Arabidopsis thaliana PLAT2 (PLAT domain-containing protein 2)

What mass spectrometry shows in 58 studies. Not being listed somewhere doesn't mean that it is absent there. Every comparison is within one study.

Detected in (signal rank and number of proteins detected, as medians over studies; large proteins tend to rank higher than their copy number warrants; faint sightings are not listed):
  leaf trichomes | #2 of 940 (1 study)
  root | #53 of 4800 (7 studies, 21 to 140)
  dry seed | #170 of 2800 (1 study)
  seedling | #300 of 3800 (20 studies, middle half 150 to 1100)
  seed | #240 of 1400 (3 studies, 200 to 280)
  shoot | #500 of 4100 (6 studies, 110 to 1200)
  rosette | #620 of 4600 (2 studies, 600 to 640)
  leaf epidermis | #860 of 3700 (1 study)
  seedling (Arabidopsis thaliana with Actinacidiphila cocklensis) | #720 of 2400 (1 study)
  seedling (Arabidopsis thaliana with Actinacidiphila bryophytorum) | #730 of 2400 (1 study)
  leaf | #800 of 2600 (11 studies, middle half 750 to 1300)
  leaf epidermis (Arabidopsis thaliana with Fusarium graminearum) | #970 of 3600 (1 study)
  whole plant | #1300 of 4600 (5 studies, 550 to 1900)

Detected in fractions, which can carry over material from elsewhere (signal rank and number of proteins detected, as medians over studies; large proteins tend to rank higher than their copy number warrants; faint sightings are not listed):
  hypocotyl, cytosol | #110 of 2900 (1 study)
  leaf, thylakoid BN-PAGE band 1 | #88 of 460 (1 study)
  leaf, thylakoid BN-PAGE band 2 | #88 of 440 (1 study)
  seedling-fungus co-culture, culture medium (Arabidopsis thaliana with Trichoderma harzianum) | #110 of 560 (1 study)
  leaf, thylakoid membranes | #260 of 2000 (1 study)
  leaf, membranes | #300 of 2600 (1 study)
  hypocotyl, membranes | #180 of 910 (1 study)
  seed, monosomes | #680 of 6300 (1 study)
  shoot, thylakoids | #550 of 2600 (1 study)
  seed, polysomes | #1200 of 5300 (1 study)

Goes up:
  seeds of Arabidopsis thaliana accession Cvi-0 | imbibed (48 h) vs after-ripened seeds, monosomal fraction | 2.5-fold (n=3)
  seeds of Arabidopsis thaliana accession Cvi-0 vs seeds of Arabidopsis thaliana accession Col-0 | Cvi-0 vs Col-0, imbibed seeds, monosomal fraction | 3.7-fold (n=3)
  6-day-old Arabidopsis thaliana Col-0 seedlings | lincomycin vs untreated, in Col-0 | 1.7-fold (n=3)

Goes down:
  leaves of mature rosette of Arabidopsis thaliana | ciaf1-1 mutant vs wild type Col-0 | 1.4-fold (n=2)
  Arabidopsis thaliana Col-0 plants | nitrogen starvation vs control with nitrogen | 1.9-fold (n=4)
  Arabidopsis thaliana plants | carbon starvation vs control with carbon, in atg5 knockout | 1.6-fold (n=4)
  Arabidopsis thaliana plants | nitrogen starvation vs control with nitrogen, in atg5 knockout | 1.9-fold (n=4)
  Arabidopsis thaliana plants | nitrogen starvation vs control with nitrogen, in atg7 knockout | 1.7-fold (n=4)
  Arabidopsis thaliana plants | nitrogen starvation vs control with nitrogen, in atg8 nine-gene mutant | 2.3-fold (n=4)

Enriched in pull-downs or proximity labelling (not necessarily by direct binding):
  streptavidin pull-downs from Arabidopsis thaliana seedlings expressing RGA-TurboID vs streptavidin pull-downs from Arabidopsis thaliana seedlings expressing GFP-TurboID | RGA-TurboID pull-down vs GFP-TurboID control | 2.2-fold (n=3)